# SCO5834, Membrane protein in Streptomyces coelicolor

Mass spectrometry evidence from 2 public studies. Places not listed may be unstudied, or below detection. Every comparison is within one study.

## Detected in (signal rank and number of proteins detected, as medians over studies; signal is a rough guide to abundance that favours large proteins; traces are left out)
cultured cells | #560 of 1900 (2 studies, 150 to 980)

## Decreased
41 h vs 29 h after inoculation (after vs before phosphate depletion), in mycelium of Streptomyces coelicolor M145 from batch fermentations: 4.7× (n=3)
M1152 vs M145 at 33 h after inoculation, in mycelium of Streptomyces coelicolor M1152 from batch fermentations vs mycelium of Streptomyces coelicolor M145 from batch fermentations: 2.7× (n=3)
strain 2H1A vs wild type, in Streptomyces coelicolor colonies grown on SFM agar: 3.6× (n=3)
strain 2H1I vs wild type, in Streptomyces coelicolor colonies grown on SFM agar: 11× (n=3)
strain 8H1B vs wild type, in Streptomyces coelicolor colonies grown on SFM agar: 2.8× (n=3)
strain 9H1A vs wild type, in Streptomyces coelicolor colonies grown on SFM agar: 7.3× (n=3)
strain 9H1B vs wild type, in Streptomyces coelicolor colonies grown on SFM agar: 3× (n=3)